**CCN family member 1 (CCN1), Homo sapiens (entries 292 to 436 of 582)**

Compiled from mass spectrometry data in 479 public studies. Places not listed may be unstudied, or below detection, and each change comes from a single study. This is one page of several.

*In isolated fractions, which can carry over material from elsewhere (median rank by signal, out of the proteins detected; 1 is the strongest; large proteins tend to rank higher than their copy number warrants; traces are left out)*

- U2OS cells, SDS-insoluble fraction — no. 110 of 1000 (1 study)
- H522 cells, culture medium — no. 130 of 1300 (1 study)
- MDA-MB-468 cells, culture medium — no. 180 of 2400 (1 study)
- MDA-MB-231 cells, extracellular vesicles — no. 150 of 1800 (5 studies, 73 to 200)
- fibroblasts, culture medium — no. 72 of 400 (1 study)
- SUIT-2 cells, culture medium — no. 160 of 1900 (1 study)
- colorectal cancer organoids, culture medium — no. 250 of 3700 (1 study)
- keratinocytes, integrin adhesion complexes — no. 160 of 1500 (1 study)
- cancer-associated fibroblasts, culture medium — no. 280 of 4100 (1 study)
- MIA PaCa-2 cells, culture medium — no. 240 of 2600 (2 studies, 150 to 340)
- AC16 cells, extracellular vesicles — no. 220 of 2000 (1 study)
- mesenchymal stromal cells, extracellular vesicles — no. 240 of 2200 (1 study)
- SW1573 cells, culture medium — no. 160 of 970 (1 study)
- iPSC-derived astrocytes, extracellular vesicles — no. 310 of 3600 (1 study)
- RPE-1 cells, culture medium — no. 100 of 410 (1 study)
- brain microvascular endothelial cells, extracellular vesicles — no. 210 of 1500 (1 study)
- MDA-MB-231 cells, perchloric acid-soluble fraction — no. 130 of 540 (1 study)
- fibroblasts, organelles — no. 460 of 6700 (1 study)
- hTERT-RPE1 cells, culture medium — no. 140 of 540 (1 study)
- YTS-1 cells, extracellular vesicles — no. 120 of 410 (1 study)
- HCC4006 cells, culture medium — no. 170 of 850 (1 study)
- brain microvascular endothelial cells, extracellular vesicles (Homo sapiens with Escherichia coli) — no. 210 of 1200 (1 study)
- ASC52telo cells, extracellular vesicles — no. 380 of 3700 (1 study)
- MDA-MB-231 cells, exosomes — no. 150 of 530 (1 study)
- AsPC-1 cells, culture medium — no. 240 of 1300 (1 study)
- bone marrow mesenchymal stromal cells, culture medium — no. 290 of 1900 (1 study)
- myotubes, culture medium — no. 360 of 2500 (1 study)
- stem cells from human exfoliated deciduous teeth, culture medium — no. 340 of 2100 (1 study)
- HCT116 cells, culture medium — no. 380 of 2500 (1 study)
- H3255 cells, culture medium — no. 230 of 840 (1 study)
- SW480 cells, culture medium — no. 560 of 5100 (1 study)
- engineered vascular tissue, ECM-enriched extract (guanidine) — no. 710 of 7800 (1 study)
- trophectoderm stem cells, cell surface — no. 260 of 1000 (1 study)
- RPE1 cells, DNA-protein cross-links — no. 380 of 2200 (1 study)
- ARPE-19 cells, early endosomes — no. 440 of 2600 (1 study)
- IMR-90 cells, insoluble fraction — no. 760 of 7300 (1 study)
- iPSC-derived astrocytes, extracellular vesicles (Homo sapiens with JC polyomavirus) — no. 540 of 3600 (1 study)
- trophectoderm stem cells, extracellular vesicles — no. 430 of 2300 (1 study)
- amniotic mesenchymal stem cells, culture medium — no. 290 of 970 (1 study)
- HF-TERT fibroblasts, cell surface (Homo sapiens with human cytomegalovirus) — no. 410 of 1700 (1 study)
- dental pulp stem cells, culture medium — no. 490 of 2300 (1 study)
- pancreatic cancer cell lines, culture medium — no. 550 of 2900 (2 studies, 360 to 750)
- breast cancer cell lines, culture medium — no. 390 of 1500 (1 study)
- HPDE cells, culture medium — no. 450 of 2000 (1 study)
- ARPE-19 cells, late endosomes — no. 510 of 2400 (1 study)
- colorectal cancer cell lines, culture medium — no. 670 of 4100 (1 study)
- N/TERT keratinocytes, cell surface — no. 570 of 2800 (1 study)
- MDA-MB-231 cells, nucleus — no. 740 of 4600 (1 study)
- BxPC-3 cells, culture medium — no. 560 of 2600 (1 study)
- HNSCC cell lines, culture medium — no. 630 of 3000 (1 study)
- HFFF-TERT fibroblasts, cell surface — no. 500 of 1900 (2 studies, 350 to 650)
- PANC-1 cells, extracellular vesicles — no. 610 of 2500 (1 study)
- H1299 cells, nuclear inclusions — no. 770 of 3300 (1 study)
- engineered vascular tissue, soluble extract — no. 1700 of 8100 (1 study)
- fibroblasts, cytosol (Homo sapiens with Murine respirovirus) — no. 1400 of 5900 (1 study)
- MDA-MB-231 cells, membranes — no. 1200 of 4300 (1 study)
- glioblastoma cells, mitochondria-associated membranes — no. 1800 of 7500 (1 study)
- fibroblasts, cytosol — no. 1700 of 6100 (1 study)
- fibroblasts, nucleus (Homo sapiens with Murine respirovirus) — no. 1900 of 6600 (1 study)

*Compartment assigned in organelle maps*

- cytoplasm (UniProt gives secreted) — MRC-5 cells, fibroblasts
- endoplasmic reticulum (UniProt gives secreted) — A549 cells
- lysosome (UniProt gives secreted) — fibroblasts

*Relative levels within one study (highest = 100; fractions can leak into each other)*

- pleura cancer cell lines 100, thyroid cancer cells 58, endometrium cancer cell lines 36, biliary tract cancer cell lines 33, down to haematopoietic and lymphoid cancer cell lines 5
- BT-549 cells 100, HCC1937 cells 18, HCC1954 cells 17, HCC1569 cells 13, down to MCF7 cells 6
- HCC38 cells 100, BT-20 cells 60, CAL-51 cells 36, HCC1143 cells 36, down to MCF7 cells 9
- MDA-MB-231 cells 100, BT-549 cells 49, HCC1599 cells 24, HCC2157 cells 17, down to SUM185PE cells 10
- hepatic stellate cells 100, liver sinusoidal endothelial cells 6
- foreskin fibroblasts 100, induced pluripotent stem cells 16, embryoid bodies 11
- RKO cells 100, induced pluripotent stem cells 13, HT-29 cells 7
- foreskin fibroblasts 100, embryoid bodies 19, embryonic stem cells 17
- foreskin fibroblasts 100, embryonic stem cells 20, embryoid bodies 18
- ECRF24 cells 100, ACHN cells 50, Caki-1 cells 8, A-498 cells 1
- KYSE-270 cells 100, SU.86.86 cells 59, COR-L24 cells 1
- fractions of trophectoderm stem cells: extracellular vesicles 100, nanovesicles 46, whole 27
- RPE1 cells 100, U2OS cells 57, HCT116 cells 12, HEK293T cells 4
- SNU-387 cells 100, SNU-182 cells 92, HLE cells 67, HLF cells 46, down to HuH-1 cells 1
- SK-MEL-147 cells 100, LPS141 cells 75, BLM cells 62, A431 cells 51, down to MCF7 cells 5
- lung cancer cell lines culture medium 100, cancer-associated fibroblasts culture medium 98, colorectal cancer cell lines culture medium 44, pancreatic cancer cell lines culture medium 43
- PANC-1 cells 100, Panc 10.05 cells 69, SW1990 cells 36, HPAC cells 21, down to AsPC-1 cells 13
- PH5CM-LTb1 cells 100, PH5CH-LTm cells 87, SNU-387 cells 79, SNU-182 cells 74, down to HuH-1 cells 1
- NCI-H1975 cells culture medium 100, NCI-H23 cells culture medium 72, NCI-H1437 cells culture medium 27
- GIN31 cells 100, GIN28 cells 23, astrocytes 19, GIN8 cells 15
- GIN31 cells membranes 100, GIN28 cells membranes 17, GIN8 cells membranes 13, astrocytes membranes 13
- JHOC-5 cells 100, SK-OV-3 cells 99, ES-2 cells 91, CaOV3 cells 56, down to IGROV1 cells 8
- fractions of MDA-MB-231 cells: small extracellular vesicles 100, motile vesicles 14, blebbisomes 11, large extracellular vesicles 10

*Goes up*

- human A1847 ovarian cancer cells; dBET6-resistant vs parental: 1.8x (n=4)
- human A549 cells; PR8 wild-type influenza A virus infection vs mock: 2x (n=6)
- human A549 cells; NS1 G184R vs NS1 G184 virus (F103/M106 background): 2.3x (n=6)
- human A549 cells; NS1 G184R vs NS1 G184 virus (dsRNA-binding mutant, F103/M106 background): 5.9x (n=6)
- human A673 Ewing sarcoma cells with doxycycline-inducible EWSR1-FLI1 shRNA; doxycycline-induced EWSR1-FLI1 knockdown vs untreated: 2.5x (n=3)
- human ASC/TERT1 adipose-derived mesenchymal stem cells carrying an empty vector; osteogenic induction for 14 days vs growth medium (day 0), mock control cells: 2.1x (n=3)
- primary human brain microvascular endothelial cells grown in culture; 50 µM morphine (24 h) vs untreated: 1.6x (n=3)
- human BT-549 breast cancer cells vs human MCF-10A breast epithelial cells; BT-549 triple-negative breast cancer cells vs non-tumorigenic MCF-10A cells: 7.2x (n=9)
- human Calu-3 lung adenocarcinoma cells; alpha variant SARS-CoV-2 (3 days) vs not infected: 1.3x (n=3)
- human Calu-3 lung adenocarcinoma cells; ancestral SARS-CoV-2 (7 days) vs UV-inactivated ancestral virus: 1.7x (n=3)
- human Calu-3 lung adenocarcinoma cells; ancestral SARS-CoV-2 (7 days) vs not infected: 1.8x (n=3)
- human Calu-3 lung adenocarcinoma cells; alpha variant SARS-CoV-2 (7 days) vs not infected: 2.8x (n=3)
- human clear cell renal cell carcinoma (ccRCC) cell line cells; STBD1 siRNA knockdown vs control siRNA: 1.8x (n=3)
- human CHLA-10 Ewing sarcoma cells with doxycycline-inducible EWSR1-FLI1 shRNA; doxycycline-induced EWSR1-FLI1 knockdown vs untreated: 3.9x (n=3)
- primary human intrahepatic cholangiocytes grown in culture; 1 µM Compound X (18 h) vs DMSO vehicle: 1.8x (n=3)
- primary human intrahepatic cholangiocytes grown in culture; 3 µM Compound X (18 h) vs DMSO vehicle: 2.8x (n=3)
- choroid plexus organoids grown from a human stem cell line; 1% O2 for 24 h then 24 h normoxia vs healthy normoxia: 3.5x (n=9)
- primary human coronary artery endothelial cells cultured for 7 days; 1% O2 vs 20% O2 for 7 days: 2.2x (n=5)
- cultured human cells; covalent PIN1 inhibitor CL41 vs DMSO: 2.2x (n=2)
- cultured human cells; covalent PIN1 inhibitor CL71 vs DMSO: 1.8x (n=2)
- cultured human cells; covalent PIN1 inhibitor CL74 vs DMSO: 1.5x (n=2)
- cultured human cells (FamB set); Torin vs DMSO: 1.4x (n=4)
- cultured human cells (FamB set); Torin plus ATR inhibitor vs Torin alone: 1.4x (n=4)
- human EW-1 Ewing sarcoma cells with doxycycline-inducible EWSR1-FLI1 shRNA; doxycycline-induced EWSR1-FLI1 knockdown vs untreated: 3.2x (n=3)
- human EW-22 Ewing sarcoma cells with doxycycline-inducible EWSR1-FLI1 shRNA; doxycycline-induced EWSR1-FLI1 knockdown vs untreated: 2.2x (n=3)
- human foreskin fibroblasts (HFF); 1 uM niclosamide vs DMSO: 2.4x (n=3, technical repeats)
- culture medium of human HaCaT keratinocytes; V8 protease (24 h) vs vehicle control: 4.4x (n=5)
- human Hap1 cells; chloroquine vs untreated: 4.4x (n=2)
- human HCC827 lung adenocarcinoma cells; gefitinib-resistant HCC827/GR vs parental HCC827: 2.4x (n=3)
- human HCCLM3 hepatocellular carcinoma cells; TGFB1 (10 ng/mL, 48 h) vs untreated: quantified only in TGFB1 (n=3)
- human HCT116 colorectal cancer cells; BRG1 knockout after 8 months vs early time point: 1.6x (n=2)
- human HCT116 cells with auxin-inducible degron-tagged UPF1; auxin-induced UPF1 depletion (24 h) vs DMSO: 2.6x (n=4)
- human HEK293 Flp-In T-REx cells with tetracycline-induced KRAS-APEX2 fusion; KRAS G13D vs wild-type KRAS expression: 4.5x (n=3)
- human HEK293 cells; ATP5F1B knockout vs wild type: quantified only in ATP5F1B KO (n=3)
- human HEK293 cells; SDHA knockout vs control: 7.2x (n=3)
- human HEK293 wild-type cells; hypoxia (1% O2, 1 week) vs normoxia (21% O2): 3.2x (n=3)
- human HEK293T cells; MG132 vs DMSO in complete medium: 2.5x (n=4)
- human HEK293T cells; MG132 vs DMSO in cysteine-free medium: 3.8x (n=4)
- human Hep3B hepatoma cells with endogenous PNPLA3 (HiBiT-tagged); PNPLA3-I148M vs wild-type PNPLA3: 1.3x (n=8)
- human Hep3B hepatoma cells with endogenous PNPLA3 (HiBiT-tagged); PNPLA3-I148M vs wild-type PNPLA3, both treated with oleic acid for 16 h: 1.4x (n=8)
- human HepG2 cells; simvastatin (25 µM, 48 h) vs vehicle control: 3.1x (n=3, technical repeats)
- human HFF-1 foreskin fibroblasts; HCMV infection (72 h) vs mock, in wild-type cells: 1.7x (n=4)
- human HFFF-TERT fibroblasts; vaccinia virus 18 h vs 18 h mock: 1.3x (n=3)
- human HFFF-TERT telomerase-immortalised foreskin fibroblasts; MVA infection with cytosine arabinoside (18 h) vs mock-infected: 1.7x (n=2)
- human HFFF-TERT telomerase-immortalised foreskin fibroblasts; heat-inactivated MVA (18 h) vs mock-infected: 1.4x (n=2)
- human HT-1080 fibrosarcoma cells; elesclomol with CuCl2 vs vehicle (DMSO): 2.3x (n=3)
- human HT-1080 cells; NCGC-6782 (1 µM, 24 h) vs DMSO: 4.4x (n=4)
- human Huh7 cells; 10 µM DUBTAC A1 (48 h) vs DMSO: 1.7x (n=3)
- human Huh7 hepatoma cells; 10 mM FAC vs untreated: 1.8x (n=4)
- human Huh7 hepatoma cells; 10 mM FAC with copper vs untreated: 1.6x (n=4)
- induced hepatocytes differentiated from human iPSCs in culture vs human induced pluripotent stem cells; induced hepatocytes vs iPSCs, both control: 1.9x (n=5)
- human iPSC-derived endothelial cells vs human induced pluripotent stem cells; iPSC-derived endothelial cells (day 21) vs undifferentiated iPSCs: 4x (n=3)
- human Ff-I01 iPSCs differentiated into hepatocyte-like cells in 2D culture; day 7 of differentiation vs day 0 iPSCs: 3.4x (n=3)
- human Ff-I01 iPSCs differentiated into hepatocyte-like cells in 2D culture; day 9 of differentiation vs day 0 iPSCs: 2.8x (n=3)
- human Ff-I01 iPSCs differentiated into hepatocyte-like cells in 2D culture; day 11 of differentiation vs day 0 iPSCs: 2.6x (n=3)
- human Ff-I01 iPSCs differentiated into hepatocyte-like cells in 2D culture; day 13 of differentiation vs day 0 iPSCs: 1.7x (n=3); this study has 2 more such comparisons
- human K029A melanoma cells; chronic BRAF-inhibitor resistant vs parental, both DMSO-treated: 12x (n=3)
- human K562 chronic myeloid leukemia cells and their imatinib-resistant derivative ImR; imatinib-resistant ImR vs parental K562, both drug-free: 4.8x (n=4)
- human KGN granulosa tumor cells; PUM2 siRNA vs non-targeting siRNA: 2.3x (n=3)
- iPSC-derived kidney organoids at day 20 of differentiation; hypoxia (1% O2, 48 h) vs normoxia at day 20: quantified only in d20 hypoxia (n=4)